# Homo sapiens Bis(5'-adenosyl)-triphosphatase (FHIT)

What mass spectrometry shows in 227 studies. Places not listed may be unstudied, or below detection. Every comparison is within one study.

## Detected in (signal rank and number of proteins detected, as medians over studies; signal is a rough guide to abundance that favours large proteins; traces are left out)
- 2-cell embryo: #500 of 6100 (1 study)
- germinal vesicle oocytes: #570 of 6000 (1 study)
- blastocyst: #640 of 5800 (1 study)
- mammary xenograft tumor (Homo sapiens with Mus musculus): #840 of 8100 (1 study)
- oocytes: #680 of 1900 (1 study)
- substantia nigra: #1300 of 5200 (1 study)
- mobilized peripheral blood CD34+ cells: #1700 of 8300 (1 study)
- endometrium: #1300 of 4000 (1 study)
- heart left ventricle: #1500 of 5500 (3 studies, 1100 to 3100)
- right atrium: #1600 of 5200 (2 studies, 1500 to 1700)
- thyroid: #1100 of 2200 (1 study)
- left ventricle: #1600 of 5000 (5 studies, 1300 to 3300)
- interventricular septum: #1800 of 5400 (1 study)
- kidney tubulointerstitium: #2000 of 6800 (1 study)
- right atrial appendage: #1600 of 3900 (1 study)
- kidney: #1400 of 3100 (8 studies, middle half 1200 to 1600)
- exocrine pancreas: #1900 of 5800 (2 studies, 1900 to 2000)
- left atrium: #1900 of 5300 (1 study)
- heart: #1700 of 4200 (3 studies, 1300 to 2400)
- perirhinal cortex: #1800 of 4900 (1 study)
- white matter: #1700 of 4100 (2 studies, 580 to 2800)
- right ventricle myocardium: #1400 of 2600 (1 study)
- kidney cortex: #2100 of 6200 (1 study)
- cerebral cortex: #2000 of 5500 (4 studies, 950 to 2900)
- anterior lens capsule: #2000 of 5500 (1 study)
- neutrophils: #1700 of 3900 (2 studies, 960 to 2400)
- medulla oblongata: #1500 of 2900 (1 study)
- leukemic stem/progenitor cells: #2400 of 7800 (1 study)
- left ventricle myocardium: #1400 of 2700 (1 study)
- peripheral blood leukocytes: #1800 of 4100 (1 study)
- myocardium: #1600 of 2800 (1 study)
- entorhinal cortex: #2100 of 4800 (1 study)
- adrenal gland: #2400 of 6300 (3 studies, 1900 to 3400)
- frontal cortex: #1900 of 3700 (5 studies, 1000 to 3400)
- diffuse intrinsic pontine glioma cells: #2000 of 3800 (1 study)
- motor cortex: #1800 of 3000 (1 study)
- hepatocytes: #2100 of 4500 (3 studies, 1900 to 3200)
- parietal cortex: #2000 of 3700 (1 study)
- premotor cortex: #2000 of 3700 (1 study)
- CA1 region of hippocampus: #2400 of 5300 (1 study)
- jejunal enteroids: #2700 of 6700 (1 study)
- skull: #2200 of 4200 (2 studies, 1000 to 3300)
- LS174T cells: #2600 of 6000 (1 study)
- exocrine pancreas parenchyma: #2600 of 5900 (1 study)
- prefrontal cortex: #2400 of 5100 (2 studies, 1000 to 3800)
- primary hepatocytes: #2500 of 5400 (2 studies, 1900 to 3100)
- hippocampus: #2400 of 4700 (2 studies, 2300 to 2500)
- pancreas: #2600 of 5500 (2 studies, 2100 to 3000)
- MEL202 R625G-DEG cells: #3100 of 7900 (1 study)
- brain: #2400 of 4900 (4 studies, 840 to 3100)
- brainstem: #2200 of 4000 (1 study)
- breast tumor: #2600 of 5700 (2 studies, 1100 to 4200)
- Purkinje cells: #2100 of 3400 (1 study)
- pancreatic islets: #3000 of 6900 (1 study)
- MFM223 and MDA-MB-231 cells: #3000 of 6900 (1 study)
- bone marrow plasma cells: #2500 of 4900 (2 studies, 1300 to 3800)
- pelvis bone marrow: #2700 of 5500 (1 study)
- HCT116 cells: #3200 of 7600 (8 studies, middle half 3100 to 4100)
- MM.1S cells: #3200 of 6800 (5 studies, 2400 to 5100)
- stem cell-derived cardiomyocyte aggregates: #2400 of 4000 (1 study)
- skeletal muscle: #2600 of 4400 (2 studies, 2500 to 2700)
- blood neutrophils: #2600 of 4500 (3 studies, 1600 to 3500)
- AMO-1 cells: #2800 of 5300 (1 study)
- jejunal mucosa: #3100 of 6400 (1 study)
- vertebra: #3000 of 5700 (1 study)
- LNCaP cells: #3200 of 6300 (1 study)
- peripheral blood mononuclear cells: #3300 of 6600 (1 study)
- AML cells: #3200 of 6000 (1 study)
- ovarian tumor: #3600 of 7700 (2 studies, 2900 to 4200)
- articular chondrocytes: #3500 of 7200 (1 study)
- cerebellum: #2500 of 3800 (2 studies, 2500 to 2600)
- temporal lobe: #2600 of 3800 (1 study)
- MCF10A cells: #3900 of 8300 (2 studies, 3800 to 3900)
- microglia: #3600 of 7200 (1 study)
- skin tumor: #3500 of 6500 (1 study)
- medulloblastoma tumor: #3900 of 8300 (1 study)
- OPM-2 cells: #3900 of 8100 (1 study)
- TEX cells: #3600 of 6800 (1 study)
- skull bone marrow: #2900 of 4300 (1 study)
- vertebra bone marrow: #3200 of 5400 (1 study)
- liver: #3100 of 5000 (8 studies, middle half 3000 to 3500)
- pancreatic neuroendocrine neoplasm: #3700 of 7000 (1 study)
- iPSC-derived neurons: #3800 of 7500 (2 studies, 3200 to 4400)
- pelvis: #3300 of 5400 (1 study)
- colon: #3000 of 4600 (2 studies, 2900 to 3100)
- 22Rv1 cells: #3500 of 6000 (5 studies, 3100 to 3900)
- stem cell-derived islets: #3100 of 4700 (1 study)
- acute myeloid leukemia cells: #2900 of 4300 (1 study)
- liver spheroids: #3500 of 5900 (1 study)
- LS180 cells: #4800 of 11000 (1 study)
- lung: #4600 of 9800 (2 studies, 4400 to 4700)
- colorectal adenoma: #3400 of 5200 (2 studies, 3200 to 3500)
- HEK293T cells: #3900 of 7100 (9 studies, middle half 3500 to 4200)
- medulloblastoma: #4100 of 7700 (2 studies, 3800 to 4400)
- kidney tubules: #3300 of 5000 (1 study)
- dentate gyrus: #3300 of 4900 (1 study)
- ME-1 cells: #3600 of 5800 (1 study)
- intestinal organoid monolayers (Homo sapiens with microbial community): #3800 of 6300 (1 study)
- iPSC-derived midbrain progenitor cells: #3900 of 6700 (1 study)
- tumor: #3900 of 6200 (1 study)
- MDA-MB-468 cells: #5100 of 11000 (1 study)
- CD34+ hematopoietic stem/progenitor cells: #4200 of 7000 (1 study)
- NCI-H929 cells: #4600 of 8500 (1 study)
- prostate cancer organoids: #4200 of 7100 (1 study)
- ARPE-19 cells: #4600 of 8300 (1 study)
- skin organoid epidermis: #4300 of 7100 (1 study)
- cortical organoids: #4000 of 6100 (1 study)
- colorectal tumor: #5200 of 10000 (1 study)
- prostate cancer cells: #5100 of 9600 (1 study)
- MDA-MB-231 cells: #4800 of 8500 (6 studies, 2400 to 5100)
- monocyte-derived macrophages: #4000 of 5800 (1 study)
- liver metastasis: #4400 of 7000 (1 study)
- HEK293 cells: #4800 of 8200 (9 studies, middle half 3800 to 4900)
- choroid plexus organoids: #4200 of 6300 (1 study)
- jejunal enterocytes: #4200 of 6200 (1 study)
- BE(2)-C cells: #4600 of 7400 (1 study)
- LM2 cells: #4500 of 7100 (1 study)
- iPSC-derived cardiomyocytes: #4400 of 6500 (3 studies, 3600 to 6200)
- HFFF-TERT fibroblasts (Homo sapiens with Human betaherpesvirus 5): #4800 of 7800 (1 study)
- VL-17A cells: #4300 of 6100 (1 study)
- kidney tubular epithelial cells: #5300 of 9200 (1 study)
- HepG2 cells: #5000 of 8000 (4 studies, 2500 to 6400)
- cultured cancer cells: #5200 of 8300 (1 study)
- MCF7 cells: #5100 of 8000 (4 studies, 4700 to 5700)
- renal proximal tubular epithelial cells (Homo sapiens with BK polyomavirus): #5000 of 7500 (1 study)
- BT-549 cells: #4800 of 7000 (1 study)
- iPSC-derived retinal pigment epithelium: #5100 of 7600 (1 study)
- renal proximal tubular epithelial cells: #5100 of 7500 (1 study)
- Huh7 cells: #5600 of 9000 (2 studies, 4900 to 6400)
- HUVEC: #5500 of 8500 (1 study)
- breast: #5100 of 7300 (1 study)
- SK-MEL-28 cells: #6200 of 11000 (1 study)
- hippocampal graft (Homo sapiens with Mus musculus): #5300 of 7600 (1 study)
- T-REx-293 cells: #5800 of 8900 (1 study)
- SH-SY5Y cells: #6000 of 9400 (4 studies, 5200 to 6700)
- iPSC-derived macrophages: #6100 of 9100 (1 study)

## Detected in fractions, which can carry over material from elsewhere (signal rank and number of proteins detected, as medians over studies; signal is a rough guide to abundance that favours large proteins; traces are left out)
- hippocampus, lysis buffer extract: #850 of 4300 (1 study)
- hippocampus, RIPA buffer extract: #920 of 4200 (1 study)

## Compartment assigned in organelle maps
- cytosol, including cytoskeleton: HCC827 cells, MCF7 cells, NCI-H322 cells
- cytosol: HEK293 cells

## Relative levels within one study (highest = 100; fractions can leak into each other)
- haematopoietic and lymphoid cancer cell lines 100, prostate cancer cell lines 82, skin cancer cell lines 75, biliary tract cancer cell lines 74, down to upper aerodigestive tract cancer cell lines 16
- SK-BR-3 cells 100, LCC2 cells 80, HCC1187 cells 47, BT-549 cells 41, down to HCC70 cells 26
- MDA-MB-231 cells 100, HCC1599 cells 69, MDA-MB-468 cells 69, MDA-MB-453 cells 67, down to HCC1937 cells 43
- MN-60 cells 100, MHH-CALL-2 cells 90, COG-LL-356h cells 87, CCRF-SB cells 70, down to ALL-PO cells 9

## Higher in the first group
- human 22Rv1 prostate cancer cells vs human RWPE-1 benign prostate epithelial cells; 22Rv1 prostate cancer cells vs benign RWPE-1 cells, both in MEM: quantified only in 22Rv1 (n=3)
- 10-week cortical organoids differentiated from human induced pluripotent stem cells vs human induced pluripotent stem cells (UCLiOO017-A-1 line); cortical organoids (IDMA medium) vs undifferentiated iPSCs: quantified only in IDMA organoid (n=3)
- 10-week cortical organoids differentiated from human induced pluripotent stem cells vs human induced pluripotent stem cells (UCLiOO017-A-1 line); cortical organoids (BrainPhys medium) vs undifferentiated iPSCs: quantified only in BrainPhys organoid (n=3)
- adipocytes differentiated in culture from stromal vascular fraction cells of human subcutaneous adipose tissue; rosiglitazone vs solvent control: 2.8-fold (n=7)
- human GSC456 glioblastoma stem cells; YRDC knockdown vs control knockdown, both in high threonine medium: 1.4-fold (n=4)
- human HCC827 lung adenocarcinoma cells; gefitinib-resistant HCC827/GR vs parental HCC827: quantified only in GR resistant (n=3)
- human HEK293 wild-type cells; hypoxia (1% O2, 1 week) vs normoxia (21% O2): 2-fold (n=3)
- human HEK cells with inducible His-tagged AFG3L2; doxycycline-induced AFG3L2 E408Q vs uninduced (DMSO): 1.5-fold (n=5)
- human HEK cells with inducible His-tagged SPG7; doxycycline-induced SPG7 E409Q vs uninduced (DMSO): 1.5-fold (n=5)
- human HEK293T cells; chronic heat stress 39 °C for 1 day vs 37 °C, Hsp90α knockout: 1.8-fold (n=3)
- human HEK293T cells; chronic heat stress 39 °C for 4 days vs 37 °C, Hsp90β knockout: 4.3-fold (n=3)
- human HT29 colorectal cancer cells; PHD2 and GSTP1 double knockout vs control: 2.3-fold (n=3)
- human Huh7 cells; 10 µM DUBTAC A1 (48 h) vs DMSO: 2-fold (n=3)
- H9 human embryonic stem cells differentiating into induced neurons by NGN2 induction; day 4 vs day 0 of neuronal differentiation: 3.4-fold (n=2)
- H9 human embryonic stem cells differentiating into induced neurons by NGN2 induction; day 6 vs day 0 of neuronal differentiation: 4.1-fold (n=2)
- H9 human embryonic stem cells differentiating into induced neurons by NGN2 induction; day 8 vs day 0 of neuronal differentiation: 3.6-fold (n=2)
- H9 human embryonic stem cells differentiating into induced neurons by NGN2 induction; day 10 vs day 0 of neuronal differentiation: 4-fold (n=2)
- H9 human embryonic stem cells differentiating into induced neurons by NGN2 induction; day 12 vs day 0 of neuronal differentiation: 4.1-fold (n=2)
- human iPSC-derived cells carrying doxycycline-inducible NGN2, cultured feeder-free; day 7 of neuronal induction vs undifferentiated iPSCs: 4.4-fold (n=3)
- human iPSC-derived cells carrying doxycycline-inducible NGN2, cultured feeder-free; day 14 of neuronal induction vs undifferentiated iPSCs: 4.3-fold (n=3)
- human induced pluripotent stem cells 201B7 vs human dermal fibroblasts HDF1388 in culture; iPSC 201B7 vs parental dermal fibroblasts: 6.3-fold (n=3)
- human iPSC-derived cardiomyocytes; day 60 vs day 5 of maturation, wild type: 13-fold (n=3)
- human JMSU1 bladder cancer cells; erdafitinib-resistant vs parental: 1.6-fold (n=3)
- human MM.1S multiple myeloma cells; E14 (1 µM, 18 h) vs DMSO: 1.9-fold (n=4)
- human NCI-H1944 lung adenocarcinoma cells; IFN-γ (48 h) vs no IFN-γ, both with PTP4A1 siRNA: 1.3-fold (n=3)
- human OCI-Ly18 diffuse large B cell lymphoma cells; DOT1L inhibitor plus EZH2 inhibitor vs DMSO: 2.3-fold (n=4)
- human OCI-Ly8 diffuse large B cell lymphoma cells; DOT1L inhibitor plus EZH2 inhibitor vs DMSO: 1.6-fold (n=4)
- human PC3 cells; compound T (48 h) vs DMSO: 1.7-fold (n=3)
- human RC-K8 lymphoma cell clones; ZNF217 knockout vs wild type: 8-fold (n=4)
- human ReNcell neural stem cells differentiated into neurons; day 3 vs day 0 of neuronal induction, 2D culture: 2.6-fold (n=2)
- human ReNcell neural stem cells differentiated into neurons; day 8 vs day 0 of neuronal induction, 2D culture: 3-fold (n=2)
- human ReNcell neural stem cells differentiated into neurons; day 18 vs day 0 of neuronal induction, 2D culture: 4.6-fold (n=2)
- human ReNcell neural stem cells differentiated into neurons; day 3 vs day 0 of neuronal induction, 3D culture: 2-fold (n=2); this study has 2 more such comparisons
- human SH-SY5Y neuroblastoma cells; differentiation for 10 days vs undifferentiated, wild type: 5.6-fold (n=3)

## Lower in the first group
- microdissected parenchymal regions of pancreas from pancreatic ductal adenocarcinoma patients; neoplastic parenchyma vs histologically healthy acinar parenchyma: 4.9-fold (n=9)
- human HCT116 colorectal cancer cells; BRG1 knockout after 8 months vs early time point: 1.3-fold (n=2)
- mitochondria isolated from human HEK293 cells; GTPBP8 knockout vs wild type: 3.2-fold (n=3)
- immature hepatocytes (day 16 of differentiation) derived from human embryonic stem cells; HNF4A DNA-binding domain deletion vs wild type, at day 16: 1.9-fold (n=4)
- formalin-fixed paraffin-embedded kidney transplant biopsies from patients; T-cell-mediated rejection vs stable graft function control: quantified only in stable control (n=5, technical repeats)
- early-stage non-small cell lung cancer tumours; squamous cell carcinoma vs adenocarcinoma: 1.3-fold (n=32)
- human MDA-MB-231 breast cancer cells; palbociclib (7 days) vs DMSO, in serum-containing medium: 1.5-fold (n=2)
- human UM-Chor1 chordoma cells expressing Cas9; TBXT-inhibiting DARPin D4 vs control DARPin E3_5, both with IGFBP3 knockout: 1.7-fold (n=3)

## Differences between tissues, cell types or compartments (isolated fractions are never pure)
- cortical brain tissue of healthy adult humans; isolated cerebral vessels vs bulk cortical tissue: 5.6-fold lower (n=4)
- laser-microdissected epithelial cells from human fallopian tube lesions and high-grade serous carcinoma; FOXJ1-positive vs FOXJ1-negative epithelium: 1.6-fold lower (n=25)
- Homo sapiens; ductal organoids vs exocrine tissue: 4.1-fold lower (n=2)
- Homo sapiens; islets vs exocrine tissue, non-pregnant: 1.7-fold lower (n=6)
- Homo sapiens; whole adipose tissue vs stromal vascular fraction: 1.7-fold higher (n=7)